== Mf (Mf5 protein) in Drosophila melanogaster [Q9VFC7] ==

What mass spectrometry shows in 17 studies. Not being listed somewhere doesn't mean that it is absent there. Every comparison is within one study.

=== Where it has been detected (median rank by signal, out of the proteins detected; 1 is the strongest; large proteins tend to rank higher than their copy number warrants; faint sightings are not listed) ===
prepupa; #39 of 6900 (1 study)
whole body; #32 of 3100 (3 studies, 18 to 75)
head; #62 of 5300 (3 studies, 48 to 130)
larva; #77 of 5100 (2 studies, 31 to 120)
flight muscle; #52 of 2200 (1 study)
male accessory gland; #180 of 1500 (1 study)
testis; #390 of 5700 (1 study)
female reproductive tract; #220 of 1700 (1 study)
midgut; #380 of 1900 (2 studies, 290 to 460)

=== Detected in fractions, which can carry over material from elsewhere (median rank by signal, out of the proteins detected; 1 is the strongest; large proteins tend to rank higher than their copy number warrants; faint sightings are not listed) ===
brain, mitochondria; #300 of 2000 (1 study)
embryo, nuclear matrix; #300 of 1300 (1 study)

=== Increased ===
P. entomophila infection (6 h) vs uninfected — dissected guts of adult male Drosophila melanogaster — 2.1× (n=5)
P. entomophila infection (16 h) vs uninfected — dissected guts of adult male Drosophila melanogaster — 2.7× (n=5)
P. entomophila infection (16 h) vs uninfected — dissected guts of adult female Drosophila melanogaster — 5.1× (n=5)
Fl(2)d knockdown vs lacZ control knockdown — Drosophila S2R+ cells — 2.8× (n=4)

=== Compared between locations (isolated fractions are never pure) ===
jump muscle vs flight muscle — Drosophila melanogaster — 3.6× higher (n=2)